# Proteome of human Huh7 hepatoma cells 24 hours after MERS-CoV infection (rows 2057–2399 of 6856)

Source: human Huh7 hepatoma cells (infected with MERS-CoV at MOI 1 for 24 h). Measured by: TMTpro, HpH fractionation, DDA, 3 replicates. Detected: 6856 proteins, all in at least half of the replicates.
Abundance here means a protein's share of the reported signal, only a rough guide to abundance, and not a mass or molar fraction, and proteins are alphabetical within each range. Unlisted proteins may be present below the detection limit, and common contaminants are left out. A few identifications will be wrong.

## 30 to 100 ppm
- ABCC2, ATP-binding cassette sub-family C member 2
- ACAD10, Acyl-CoA dehydrogenase family member 10
- ACOT13, Acyl-coenzyme A thioesterase 13
- ACSL5, Long-chain-fatty-acid--CoA ligase 5
- AIFM2, Ferroptosis suppressor protein 1
- AKAP8, A-kinase anchor protein 8
- AKAP8L, A-kinase anchor protein 8-like
- ALDH16A1, Aldehyde dehydrogenase family 16 member A1
- ALG5, Dolichyl-phosphate beta-glucosyltransferase
- ANAPC1, Anaphase-promoting complex subunit 1
- ANKFY1, Rabankyrin-5
- AP2A2, AP-2 complex subunit alpha-2
- ARFGAP3, ADP-ribosylation factor GTPase-activating protein 3
- ARHGAP18, Rho GTPase-activating protein 18
- ARPC4, Actin-related protein 2/3 complex subunit 4
- ATG9A, Autophagy-related protein 9A
- ATL2, Atlastin-2
- B2M, Beta-2-microglobulin
- BAX, Apoptosis regulator BAX
- BCAS2, Pre-mRNA-splicing factor SPF27
- BCCIP, BRCA2 and CDKN1A-interacting protein
- BCL2L13, Bcl-2-like protein 13
- BCR, Breakpoint cluster region protein
- BRD4, Bromodomain-containing protein 4
- CA2, Carbonic anhydrase 2
- CA4, Carbonic anhydrase 4
- CAPZA2, F-actin-capping protein subunit alpha-2
- CARS2, Probable cysteine--tRNA ligase, mitochondrial
- CBX8, Chromobox protein homolog 8
- CCDC88A, Girdin
- CD2BP2, CD2 antigen cytoplasmic tail-binding protein 2
- CDH1, Cadherin-1
- CDH17, Cadherin-17
- CENPF, Centromere protein F
- CEP55, Centrosomal protein of 55 kDa
- CHAF1A, Chromatin assembly factor 1 subunit A
- CHD1, Chromodomain-helicase-DNA-binding protein 1
- CHD7, Chromodomain-helicase-DNA-binding protein 7
- CHD8, Chromodomain-helicase-DNA-binding protein 8
- CHDH, Choline dehydrogenase, mitochondrial
- CHMP1B, Charged multivesicular body protein 1b
- CHMP7, Charged multivesicular body protein 7
- CHST13, Carbohydrate sulfotransferase 13
- CHTOP, Chromatin target of PRMT1 protein
- CISD1, CDGSH iron-sulfur domain-containing protein 1
- CLIC4, Chloride intracellular channel protein 4
- CLTB, Clathrin light chain B
- CMAS, N-acylneuraminate cytidylyltransferase
- CMSS1, Protein CMSS1
- CMTR1, Cap-specific mRNA (nucleoside-2'-O-)-methyltransferase 1
- COASY, Bifunctional coenzyme A synthase
- COG4, Conserved oligomeric Golgi complex subunit 4
- COG8, Conserved oligomeric Golgi complex subunit 8
- COL14A1, Collagen alpha-1(XIV) chain
- COPS6, COP9 signalosome complex subunit 6
- COPS8, COP9 signalosome complex subunit 8
- COX6B1, Cytochrome c oxidase subunit 6B1
- CPNE3, Copine-3
- CPVL, Probable serine carboxypeptidase CPVL
- CSNK2B, Casein kinase II subunit beta
- CTCF, Transcriptional repressor CTCF
- CTSA, Lysosomal protective protein
- CUL5, Cullin-5
- CWC22, Pre-mRNA-splicing factor CWC22 homolog
- DBR1, Lariat debranching enzyme
- DCAF1, DDB1- and CUL4-associated factor 1
- DCAF13, DDB1- and CUL4-associated factor 13
- DCP1A, mRNA-decapping enzyme 1A
- DDAH2, Putative hydrolase DDAH2
- DDT, D-dopachrome decarboxylase
- DDX20, Probable ATP-dependent RNA helicase DDX20
- DDX39B, Spliceosome RNA helicase DDX39B
- DDX49, Probable ATP-dependent RNA helicase DDX49
- DERA, Deoxyribose-phosphate aldolase
- DHTKD1, 2-oxoadipate dehydrogenase complex component E1
- DHX8, ATP-dependent RNA helicase DHX8
- DIMT1, Dimethyladenosine transferase
- DNAJC5, DnaJ homolog subfamily C member 5
- DNM2, Dynamin-2
- DRG2, Developmentally-regulated GTP-binding protein 2
- DUSP3, Dual specificity protein phosphatase 3
- DYNLL1, Dynein light chain 1, cytoplasmic
- ECE1, Endothelin-converting enzyme 1
- EDEM3, ER degradation-enhancing alpha-mannosidase-like protein 3
- EHD1, EH domain-containing protein 1
- EHMT1, Histone-lysine N-methyltransferase EHMT1
- EIF4A2, Eukaryotic initiation factor 4A-II
- EIF4E, Eukaryotic translation initiation factor 4E
- EIF4H, Eukaryotic translation initiation factor 4H
- ELP3, Elongator complex protein 3
- EMC2, ER membrane protein complex subunit 2
- EP400, E1A-binding protein p400
- EPHB4, Ephrin type-B receptor 4
- EPS15L1, Epidermal growth factor receptor substrate 15-like 1
- ERLEC1, Endoplasmic reticulum lectin 1
- ETFDH, Electron transfer flavoprotein-ubiquinone oxidoreductase, mitochondrial
- EXOC8, Exocyst complex component 8
- EXOSC2, Exosome complex component RRP4
- F11R, Junctional adhesion molecule A
- FAH, Fumarylacetoacetase
- FAM162A, Protein FAM162A
- FAM91A1, Protein FAM91A1
- FAM98B, Protein FAM98B
- FARP1, FERM, ARHGEF and pleckstrin domain-containing protein 1
- FASTKD2, FAST kinase domain-containing protein 2, mitochondrial
- FECH, Ferrochelatase, mitochondrial
- FKBP15, FK506-binding protein 15
- FKBP8, Peptidyl-prolyl cis-trans isomerase FKBP8
- FMR1, Fragile X messenger ribonucleoprotein 1
- FOXK1, Forkhead box protein K1
- FOXRED1, FAD-dependent oxidoreductase domain-containing protein 1
- GALK1, Galactokinase
- GALNT7, N-acetylgalactosaminyltransferase 7
- GATAD2B, Transcriptional repressor p66-beta
- GCSH, Glycine cleavage system H protein, mitochondrial
- GDPD1, Lysophospholipase D GDPD1
- GINS3, DNA replication complex GINS protein PSF3
- GMPPA, Mannose-1-phosphate guanylyltransferase regulatory subunit alpha
- GNA11, Guanine nucleotide-binding protein subunit alpha-11
- GNA13, Guanine nucleotide-binding protein subunit alpha-13
- GNL1, Guanine nucleotide-binding protein-like 1
- GNS, N-acetylglucosamine-6-sulfatase
- GPKOW, G-patch domain and KOW motifs-containing protein
- GPRC5C, G-protein coupled receptor family C group 5 member C
- GPS1, COP9 signalosome complex subunit 1
- GSPT1, Eukaryotic peptide chain release factor GTP-binding subunit ERF3A
- GTF2E2, Transcription initiation factor IIE subunit beta
- GTF2F1, General transcription factor IIF subunit 1
- GTF2H4, General transcription factor IIH subunit 4
- GTF3C2, General transcription factor 3C polypeptide 2
- GTF3C3, General transcription factor 3C polypeptide 3
- GTF3C5, General transcription factor 3C polypeptide 5
- GYG1, Glycogenin-1
- GYS1, Glycogen [starch] synthase, muscle
- H1-2, Histone H1.2
- HDAC2, Histone deacetylase 2
- HDHD3, Haloacid dehalogenase-like hydrolase domain-containing protein 3
- HERC2, E3 ubiquitin-protein ligase HERC2
- HGD, Homogentisate 1,2-dioxygenase
- HGS, Hepatocyte growth factor-regulated tyrosine kinase substrate
- HIBADH, 3-hydroxyisobutyrate dehydrogenase, mitochondrial
- HINT1, Adenosine 5'-monophosphoramidase HINT1
- HS2ST1, Heparan sulfate 2-O-sulfotransferase 1
- HSD17B7, 3-keto-steroid reductase/17-beta-hydroxysteroid dehydrogenase 7
- IDH3G, Isocitrate dehydrogenase [NAD] subunit gamma, mitochondrial
- INTS6, Integrator complex subunit 6
- IQGAP3, Ras GTPase-activating-like protein IQGAP3
- IQSEC1, IQ motif and SEC7 domain-containing protein 1
- IRF2BP2, Interferon regulatory factor 2-binding protein 2
- IRGQ, Immunity-related GTPase family Q protein
- ISOC1, Isochorismatase domain-containing protein 1
- IST1, IST1 homolog
- ITPR2, Inositol 1,4,5-trisphosphate-gated calcium channel ITPR2
- JPT2, Jupiter microtubule associated homolog 2
- KGD4, Alpha-ketoglutarate dehydrogenase component 4
- KIAA1217, Sickle tail protein homolog
- KIF15, Kinesin-like protein KIF15
- KIF22, Kinesin-like protein KIF22
- KIF2A, Kinesin-like protein KIF2A
- KIFBP, KIF-binding protein
- KMT2D, Histone-lysine N-methyltransferase 2D
- KRI1, Protein KRI1 homolog
- LAMA5, Laminin subunit alpha-5
- LAMP2, Lysosome-associated membrane glycoprotein 2
- LARP4B, La-related protein 4B
- LSG1, Large subunit GTPase 1 homolog
- LTN1, E3 ubiquitin-protein ligase listerin
- LYRM7, Complex III assembly factor LYRM7
- MAPRE2, Microtubule-associated protein RP/EB family member 2
- MAT2B, Methionine adenosyltransferase 2 subunit beta
- MAVS, Mitochondrial antiviral-signaling protein
- MCCC1, Methylcrotonoyl-CoA carboxylase subunit alpha, mitochondrial
- MCMBP, Mini-chromosome maintenance complex-binding protein
- MFN1, Mitofusin-1
- MGA, MAX gene-associated protein
- MGAT1, Alpha-1,3-mannosyl-glycoprotein 2-beta-N-acetylglucosaminyltransferase
- MGLL, Monoglyceride lipase
- MMAB, Corrinoid adenosyltransferase MMAB
- MRM3, rRNA methyltransferase 3, mitochondrial
- MRPL24, Large ribosomal subunit protein uL24m
- MRPL27, Large ribosomal subunit protein bL27m
- MRPL28, Large ribosomal subunit protein bL28m
- MRPL30, Large ribosomal subunit protein uL30m
- MRPL44, Large ribosomal subunit protein mL44
- MRPL58, Large ribosomal subunit protein mL62
- MRPS25, Small ribosomal subunit protein mS25
- MTCH1, Mitochondrial carrier homolog 1
- MTHFD2, Bifunctional methylenetetrahydrofolate dehydrogenase/cyclohydrolase, mitochondrial
- MYG1, MYG1 exonuclease
- MYL12B, Myosin regulatory light chain 12B
- MYO1E, Unconventional myosin-Ie
- NANS, N-acetylneuraminate-9-phosphate synthase
- NDUFA10, NADH dehydrogenase [ubiquinone] 1 alpha subcomplex subunit 10, mitochondrial
- NDUFA12, NADH dehydrogenase [ubiquinone] 1 alpha subcomplex subunit 12
- NDUFA2, NADH dehydrogenase [ubiquinone] 1 alpha subcomplex subunit 2
- NDUFC2, NADH dehydrogenase [ubiquinone] 1 subunit C2
- NDUFS8, NADH dehydrogenase [ubiquinone] iron-sulfur protein 8, mitochondrial
- NDUFV2, NADH dehydrogenase [ubiquinone] flavoprotein 2, mitochondrial
- NECTIN2, Nectin-2
- NFKB2, Nuclear factor NF-kappa-B p100 subunit
- NFU1, NFU1 iron-sulfur cluster scaffold homolog, mitochondrial
- NHERF2, Na(+)/H(+) exchange regulatory cofactor NHE-RF2
- NHP2, H/ACA ribonucleoprotein complex subunit 2
- NLE1, Notchless protein homolog 1
- NOM1, Nucleolar MIF4G domain-containing protein 1
- NT5E, 5'-nucleotidase
- NUDT5, ADP-sugar pyrophosphatase
- NUP37, Nucleoporin Nup37
- NUP58, Nucleoporin p58/p45
- ORC3, Origin recognition complex subunit 3
- ORC4, Origin recognition complex subunit 4
- OS9, Protein OS-9
- OTUB1, Ubiquitin thioesterase OTUB1
- PAIP1, Polyadenylate-binding protein-interacting protein 1
- PDCD6, Programmed cell death protein 6
- PECAM1, Platelet endothelial cell adhesion molecule
- PELO, Protein pelota homolog
- PEPD, Xaa-Pro dipeptidase
- PEX1, Peroxisomal ATPase PEX1
- PGLS, 6-phosphogluconolactonase
- PHF6, PHD finger protein 6
- PI4KB, Phosphatidylinositol 4-kinase beta
- PKP2, Plakophilin-2
- PLD3, 5'-3' exonuclease PLD3
- PLXNB1, Plexin-B1
- PMM2, Phosphomannomutase 2
- PNO1, RNA-binding protein PNO1
- POFUT2, GDP-fucose protein O-fucosyltransferase 2
- POGLUT1, Protein O-glucosyltransferase 1
- POGZ, Pogo transposable element with ZNF domain
- POLR1G, DNA-directed RNA polymerase I subunit RPA34
- POLR2H, DNA-directed RNA polymerases I, II, and III subunit RPABC3
- POLR3B, DNA-directed RNA polymerase III subunit RPC2
- PPFIA1, Liprin-alpha-1
- PPFIBP1, Liprin-beta-1
- PPP1CA, Serine/threonine-protein phosphatase PP1-alpha catalytic subunit
- PPT1, Palmitoyl-protein thioesterase 1
- PPWD1, Peptidylprolyl isomerase domain and WD repeat-containing protein 1
- PRCC, Proline-rich protein PRCC
- PRIM1, DNA primase small subunit
- PRKAA1, 5'-AMP-activated protein kinase catalytic subunit alpha-1
- PRKAG1, 5'-AMP-activated protein kinase subunit gamma-1
- PRKCA, Protein kinase C alpha type
- PRPSAP1, Phosphoribosyl pyrophosphate synthase-associated protein 1
- PSMB6, Proteasome subunit beta type-6
- PSME4, Proteasome activator complex subunit 4
- PSPH, Phosphoserine phosphatase
- PTGFRN, Prostaglandin F2 receptor negative regulator
- PTGR1, Prostaglandin reductase 1
- PTP4A1, Protein tyrosine phosphatase type IVA 1
- PUM1, Pumilio homolog 1
- PWP1, Periodic tryptophan protein 1 homolog
- RAB5A, Ras-related protein Rab-5A
- RAB8A, Ras-related protein Rab-8A
- RABGAP1, Rab GTPase-activating protein 1
- RACGAP1, Rac GTPase-activating protein 1
- RAI14, Ankycorbin
- RANBP3, Ran-binding protein 3
- RAP1B, Ras-related protein Rap-1b
- RAVER1, Ribonucleoprotein PTB-binding 1
- RBBP5, Retinoblastoma-binding protein 5
- RER1, Protein RER1
- RHEB, GTP-binding protein Rheb
- RNH1, Ribonuclease inhibitor
- RPA2, Replication protein A 32 kDa subunit
- RPL7L1, Ribosomal protein uL30-like
- RPS6KA1, Ribosomal protein S6 kinase alpha-1
- RRP7A, Ribosomal RNA-processing protein 7 homolog A
- RUSF1, RUS family member 1
- SCYL1, N-terminal kinase-like protein
- SCYL2, SCY1-like protein 2
- SEC24A, Protein transport protein Sec24A
- SEC61A1, Protein transport protein Sec61 subunit alpha isoform 1
- SETD2, Histone-lysine N-methyltransferase SETD2
- SF3A2, Splicing factor 3A subunit 2
- SF3B6, Splicing factor 3B subunit 6
- SFSWAP, Splicing factor, suppressor of white-apricot homolog
- SGTA, Small glutamine-rich tetratricopeptide repeat-containing protein alpha
- SH3KBP1, SH3 domain-containing kinase-binding protein 1
- SIRT3, NAD-dependent protein deacetylase sirtuin-3, mitochondrial
- SLC25A24, Mitochondrial adenyl nucleotide antiporter SLC25A24
- SLC35B2, Adenosine 3'-phospho 5'-phosphosulfate transporter 1
- SLC38A10, Solute carrier family 38 member 10
- SLC39A7, Zinc transporter SLC39A7
- SMARCB1, SWI/SNF-related matrix-associated actin-dependent regulator of chromatin subfamily B member 1
- SMARCD1, SWI/SNF-related matrix-associated actin-dependent regulator of chromatin subfamily D member 1
- SMARCD2, SWI/SNF-related matrix-associated actin-dependent regulator of chromatin subfamily D member 2
- SMARCE1, SWI/SNF-related matrix-associated actin-dependent regulator of chromatin subfamily E member 1
- SMU1, WD40 repeat-containing protein SMU1
- SNX6, Sorting nexin-6
- SRM, Spermidine synthase
- SRP9, Signal recognition particle 9 kDa protein
- SRRM1, Serine/arginine repetitive matrix protein 1
- SRSF2, Serine/arginine-rich splicing factor 2
- STBD1, Starch-binding domain-containing protein 1
- STXBP2, Syntaxin-binding protein 2
- STXBP3, Syntaxin-binding protein 3
- SUMF2, Inactive C-alpha-formylglycine-generating enzyme 2
- TAF6, Transcription initiation factor TFIID subunit 6
- TASOR, Protein TASOR
- TBCB, Tubulin-folding cofactor B
- TCF20, Transcription factor 20
- TERF2IP, Telomeric repeat-binding factor 2-interacting protein 1
- THOC6, THO complex subunit 6
- TIMM29, Mitochondrial import inner membrane translocase subunit Tim29
- TMEM126A, Transmembrane protein 126A
- TMEM209, Transmembrane protein 209
- TMEM245, Transmembrane protein 245
- TMEM87A, Transmembrane protein 87A
- TMX3, Protein disulfide-isomerase TMX3
- TOMM22, Mitochondrial import receptor subunit TOM22 homolog
- TPM3, Tropomyosin alpha-3 chain
- TPP1, Tripeptidyl-peptidase 1
- TPST1, Protein-tyrosine sulfotransferase 1
- TRIM24, Transcription intermediary factor 1-alpha
- TRIM33, E3 ubiquitin-protein ligase TRIM33
- TRNT1, CCA tRNA nucleotidyltransferase 1, mitochondrial
- TSG101, Tumor susceptibility gene 101 protein
- TUBB6, Tubulin beta-6 chain
- TUBGCP2, Gamma-tubulin complex component 2
- TUBGCP3, Gamma-tubulin complex component 3
- UAP1L1, UDP-N-acetylhexosamine pyrophosphorylase-like protein 1
- UBE3C, Ubiquitin-protein ligase E3C
- UBFD1, Ubiquitin domain-containing protein UBFD1
- UHRF1, E3 ubiquitin-protein ligase UHRF1
- UQCC2, Ubiquinol-cytochrome c reductase complex assembly factor 2
- USP15, Ubiquitin carboxyl-terminal hydrolase 15
- USP47, Ubiquitin carboxyl-terminal hydrolase 47
- VAC14, Protein VAC14 homolog
- VIRMA, Protein virilizer homolog
- VPS18, Vacuolar protein sorting-associated protein 18 homolog
- VPS29, Vacuolar protein sorting-associated protein 29
- VPS33A, Vacuolar protein sorting-associated protein 33A
- VPS36, Vacuolar protein-sorting-associated protein 36
- WAPL, Wings apart-like protein homolog
- WASHC4, WASH complex subunit 4
- WNK1, Serine/threonine-protein kinase WNK1
- YTHDF3, YTH domain-containing family protein 3
- YWHAB, 14-3-3 protein beta/alpha
- YY1, Transcriptional repressor protein YY1
- ZC3H13, Zinc finger CCCH domain-containing protein 13
- ZHX2, Zinc fingers and homeoboxes protein 2
- ZNF281, Zinc finger protein 281